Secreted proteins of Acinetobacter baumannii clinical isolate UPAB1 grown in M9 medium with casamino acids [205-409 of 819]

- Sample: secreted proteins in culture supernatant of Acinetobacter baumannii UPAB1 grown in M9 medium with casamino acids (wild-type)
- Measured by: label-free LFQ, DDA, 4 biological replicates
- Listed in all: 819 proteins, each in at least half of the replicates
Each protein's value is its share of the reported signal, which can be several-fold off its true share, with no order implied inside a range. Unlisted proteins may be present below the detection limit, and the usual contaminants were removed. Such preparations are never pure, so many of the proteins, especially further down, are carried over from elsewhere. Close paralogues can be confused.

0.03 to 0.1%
- A1S_0 Type IV pilus biogenesis protein PilF [QCR56792.1]
- A1S_0033 hypothetical protein D1G37_07315 [QCR58436.1]
- A1S_0122 Putative morphogenic pathway activator (BolA) [A3M113]
- A1S_0257 Probable Fe(2+)-trafficking protein [A3M1D8]
- A1S_0297 [unitig_0]
- A1S_0303 [unitig_0]
- A1S_0631 Uncharacterized protein [A3M2D6]
- A1S_0704 [unitig_0]
- A1S_0750 Uncharacterized protein [A3M2P6]
- A1S_0835 Outer-membrane lipoprotein [A3M2X5]
- A1S_0895 Ferric uptake regulator [A3M333]
- A1S_1185 [unitig_0]
- A1S_1249 7-Fe ferredoxin [A3M433]
- A1S_1386 catalase HPII [QCR57684.1]
- A1S_1395 Uncharacterized protein [A3M4H9]
- A1S_1496 Probable transcriptional regulatory protein A1S_1496 [A3M4T0]
- A1S_1637 DNA-binding protein HU-beta [A3M570]
- A1S_1928 Putative signal peptide [A3M611]
- A1S_2157 Putative signal peptide [A3M6P0]
- A1S_2278 [unitig_0]
- A1S_2503 Putative outer membrane lipoprotein [A3M7M7]
- A1S_2644 nitroreductase family protein [QCR55589.1]
- A1S_2719 Succinyl-CoA ligase [A3M888]
- A1S_2826 [unitig_0]
- A1S_3052 [unitig_0]
- A1S_3150 [unitig_0]
- A1S_3233 [unitig_0]
- A1S_3424 lipoprotein-34 precursor (NlpB) [QCR58430.1]
- A1S_3830 Uncharacterized protein [A7FBR7]
- dapA 4-hydroxy-tetrahydrodipicolinate synthase [A3MA68]
- dnaK Chaperone protein DnaK [A3M8W9]
- gcvH Glycine cleavage system H protein [A3M4W5]
- glyA Serine hydroxymethyltransferase [A3M736]
- ileS [unitig_0]
- infA Translation initiation factor IF-1 [A3M1T2]
- lptE LPS-assembly lipoprotein LptE [A3M249]
- msrA Peptide methionine sulfoxide reductase MsrA [A3M1W6]
- pckG Phosphoenolpyruvate carboxykinase [GTP] [A3M840]
- ppa Inorganic pyrophosphatase [A3M183]
- pyrE Orotate phosphoribosyltransferase [A3M9Y5]
- QCR57534.1 filamentous hemagglutinin N-terminal domain-containing protein
- QCR57695.1 alpha/beta hydrolase
- QCR57936.1 N-acetyltransferase
- QCR58169.1 amidase
- quiver [unitig_0]
- rplQ Large ribosomal subunit protein bL17 [A3M958]
- rplR Large ribosomal subunit protein uL18 [A3M968]
- rpsI 30S ribosomal protein S9 [A3M908]
- rpsO Small ribosomal subunit protein uS15 [A3M1M6]
- rpsU Small ribosomal subunit protein bS21 [A3M6X4]

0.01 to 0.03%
- A1S_ [unitig_0]
- A1S_0010 [unitig_0]
- A1S_0018 peptidylprolyl isomerase [QCR56370.1]
- A1S_005 [unitig_0]
- A1S_0066 [unitig_0]
- A1S_0071 Tyrosine aminotransferase tyrosine repressible, PLP-dependent [A3M0X2]
- A1S_0177 [unitig_0]
- A1S_0238 Threonine synthase [A3M1B9]
- A1S_0298 DsbA family oxidoreductase [QCR56607.1]
- A1S_0309 [unitig_0]
- A1S_0370 General secretion pathway protein G [A3M1N6]
- A1S_0457 Dihydrofolate reductase [A3M1W8]
- A1S_0484 Uncharacterized protein [A3M1Z5]
- A1S_0486 Thermoresistant gluconokinase [A3M1Z7]
- A1S_0561 [unitig_0]
- A1S_0582 [unitig_0]
- A1S_0589 Phosphocarrier protein (HPr-like) [A3M296]
- A1S_0610 Pyrroline-5-carboxylate reductase [A3M2B5]
- A1S_0622 VacJ family lipoprotein [QCR58465.1]
- A1S_0693 long-chain fatty acid ABC transporter [QCR58469.1]
- A1S_0731 [unitig_0]
- A1S_0863 [unitig_0]
- A1S_0864 [unitig_0]
- A1S_0878 Uncharacterized protein [A3M316]
- A1S_0880 Site-determining protein [A3M318]
- A1S_0984 Carbonic anhydrase [A3M3C2]
- A1S_0985 [unitig_0]
- A1S_1 [unitig_0]
- A1S_1010 hypothetical protein D1G37_12185 [QCR58492.1]
- A1S_1080 [unitig_0]
- A1S_1142 Aspartokinase [A3M3S8]
- A1S_1239 Putative transport protein [A3M423]
- A1S_1248 Uncharacterized protein [A3M432]
- A1S_1387 Oxidoreductase [A3M4H1]
- A1S_1461 Uncharacterized protein [A3M4P5]
- A1S_1546 LPS-assembly protein LptD [QCR57849.1]
- A1S_1627 [unitig_0]
- A1S_1630 Uncharacterized protein [A3M563]
- A1S_1631 Iron-binding protein [A3M564]
- A1S_1678 Putative histidine triad family protein [A3M5B1]
- A1S_1680 Uncharacterized protein [A3M5B3]
- A1S_1684 Nucleoid-associated protein A1S_1684 [A3M5B7]
- A1S_1729 acetyl-CoA C-acyltransferase [QCR58016.1]
- A1S_1767 acid phosphatase [QCR58109.1]
- A1S_1845 [A3M5S8]
- A1S_2065 transaldolase [QCR58338.1]
- A1S_2072 Universal stress protein [A3M6F5]
- A1S_2092 aminopeptidase N [QCR55103.1]
- A1S_2116 Uncharacterized protein [A3M6J9]
- A1S_2132 outer membrane protein assembly factor [QCR58383.1]
- A1S_2135 [unitig_0]
- A1S_2155 [unitig_0]
- A1S_2164 Phosphoenolpyruvate synthase [A3M6P7]
- A1S_2191 NLPA lipoprotein [QCR55195.1]
- A1S_2200 [unitig_0]
- A1S_2246 Uncharacterized protein [A3M6X5]
- A1S_2247 hypothetical protein D1G37_01030 [QCR58387.1]
- A1S_2256 Putative phosphohistidine phosphatase [A3M6Y5]
- A1S_2276 3-phosphoshikimate 1-carboxyvinyltransferase [A3M705]
- A1S_2284 Uncharacterized protein [A3M713]
- A1S_2325 [unitig_0]
- A1S_2356 [unitig_0]
- A1S_2435 D-ala-D-ala-carboxypeptidase penicillin-binding protein 5 (Precursor) [A3M7F9]
- A1S_2448 Putative phosphate transporter [A3M7H2]
- A1S_2477 Isocitrate dehydrogenase [A3M7K1]
- A1S_2479 Putative D-ala-D-ala-carboxypeptidase penicillin-binding protein [A3M7K3]
- A1S_2481 Peptidyl-prolyl cis-trans isomerase [A3M7K5]
- A1S_2501 Glyceraldehyde-3-phosphate dehydrogenase [A3M7M5]
- A1S_2508 Aspartate aminotransferase A [A3M7N2]
- A1S_2635 Tim44 domain-containing protein [QCR55581.1]
- A1S_2657 Putative transglycosylase [A3M829]
- A1S_2710 [unitig_0]
- A1S_2717 Dihydrolipoyl dehydrogenase [A3M886]
- A1S_2787 [unitig_0]
- A1S_2788 [unitig_0]
- A1S_2792 Putative esterase of the alpha-beta hydrolase superfamily [A3M8G0]
- A1S_2814 Twitching motility protein [A3M8H6]
- A1S_2824 [unitig_0]
- A1S_2922 Uncharacterized protein [A3M8T3]
- A1S_2936 Copper resistance protein A [A3M8U7]
- A1S_3085 Putative flavohemoprotein [A3M988]
- A1S_3097 Putative signal peptide [A3M9A0]
- A1S_3127 Putative signal peptide [A3M9D0]
- A1S_3134 Glutamate dehydrogenase [A3M9D7]
- A1S_3149 Uncharacterized protein [A3M9F2]
- A1S_3152 D-3-phosphoglycerate dehydrogenase [A3M9F5]
- A1S_3180 Putative signal peptide [A3M9I3]
- A1S_3199 hypothetical protein D1G37_05530 [QCR56067.1]
- A1S_3208 Putative peptide signal [A3M9K7]
- A1S_3221 Putative transport protein [A3M9L8]
- A1S_3317 [unitig_0]
- A1S_3368 Uncharacterized protein [A3MA13]
- A1S_3377 [unitig_0]
- A1S_3431 Putative histidine triad family protein [A3MA76]
- A1S_3490 [unitig_1]
- A1S_3501 [unitig_0]
- A1S_3507 Uncharacterized protein [A7FAU4]
- A1S_3629 Uncharacterized protein [A7FB66]
- A1S_3713 [unitig_0]
- A1S_3791 Uncharacterized protein [A7FBM8]
- A1S_3828 hypothetical protein D1G37_03025 [QCR55622.1]
- aroD [unitig_0]
- asd Aspartate-semialdehyde dehydrogenase [A3M1T8]
- atpC ATP synthase epsilon chain [A3M145]
- def Peptide deformylase [A3M157]
- dksA RNA polymerase-binding transcription factor DksA [A3M1C9]
- folD Bifunctional protein FolD [A3M846]
- glcB [unitig_0]
- gpmI 2,3-bisphosphoglycerate-independent phosphoglycerate mutase [A3M1B1]
- hisA 1-(5-phosphoribosyl)-5-[(5-phosphoribosylamino)methylideneamino] imidazole-4-carboxamide isomerase [A3M9N4]
- hisD Histidinol dehydrogenase [A3M2I7]
- minE Cell division topological specificity factor [A3M317]
- msrB Peptide methionine sulfoxide reductase MsrB [A3M4Q3]
- nusB Transcription antitermination protein NusB [A3MA35]
- purC Phosphoribosylaminoimidazole-succinocarboxamide synthase [A3MA70]
- purD Phosphoribosylamine--glycine ligase [A3M6S2]
- QCR55096.1 outer membrane protein assembly factor BamE
- QCR55255.1 ShlB/FhaC/HecB family hemolysin secretion/activation protein
- QCR55798.1 glucose/quinate/shikimate family membrane-bound PQQ-dependent dehydrogenase
- QCR55958.1 30S ribosomal protein S19
- QCR56013.1 aspartate aminotransferase family protein
- QCR56181.1 putative porin
- QCR56233.1 hypothetical protein D1G37_06455
- QCR56848.1 copper resistance protein CopC
- QCR56852.1 Copper resistance protein B
- QCR57412.1 four-helix bundle copper-binding protein
- QCR58037.1 Molybdenum ABC transporter, periplasmic molybdenum-binding protein ModA
- QCR58043.1 bifunctional metallophosphatase/5-nucleotidase
- QCR58060.1
- QCR58165.1 Aromatic-ring-hydroxylating dioxygenase, beta subunit
- QCR58352.1 TonB-dependent siderophore receptor
- QCR58354.1 hypothetical protein D1G37_18350
- QCR58468.1 Type IV fimbrial biogenesis protein PilY1
- QCR58499.1 arylsulfatase
- QCR58799.1 hypothetical protein D1G37_19650 (plasmid)
- rplA Large ribosomal subunit protein uL1 [A3M1G0]
- rplB Large ribosomal subunit protein uL2 [A3M980]
- rplD Large ribosomal subunit protein uL4 [A3M982]
- rplF Large ribosomal subunit protein uL6 [A3M969]
- rplI Large ribosomal subunit protein bL9 [A3M6Q6]
- rplJ Large ribosomal subunit protein uL10 [A3M1G1]
- rplM Large ribosomal subunit protein uL13 [A3M907]
- rplO Large ribosomal subunit protein uL15 [A3M965]
- rplS Large ribosomal subunit protein bL19 [A3M9G4]
- rpoB DNA-directed RNA polymerase subunit beta [A3M1G3]
- rpsE Small ribosomal subunit protein uS5 [A3M967]
- rpsH Small ribosomal subunit protein uS8 [A3M970]
- rpsJ Small ribosomal subunit protein uS10 [A3M984]
- rpsK Small ribosomal subunit protein uS11 [A3M961]
- rpsM Small ribosomal subunit protein uS13 [A3M962]
- rpsN Small ribosomal subunit protein uS14 [A3M971]
- rpsP Small ribosomal subunit protein bS16 [A3M9G7]
- rpsR Small ribosomal subunit protein bS18 [A3M6Q5]
- rpsT Small ribosomal subunit protein bS20 [A3M550]
- secB Protein-export protein SecB [A3M237]